**A4IFA8 UPF0696 protein C11orf68 homolog, Bos taurus**

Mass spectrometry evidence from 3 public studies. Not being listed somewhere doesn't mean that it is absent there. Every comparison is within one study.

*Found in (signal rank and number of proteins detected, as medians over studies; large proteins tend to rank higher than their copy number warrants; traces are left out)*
submandibular gland — no. 1200 of 3100 (1 study)
soft palate epithelial cells (Bos taurus with Foot-and-mouth disease virus) — no. 1400 of 2400 (1 study)
kidney — no. 3400 of 5200 (1 study)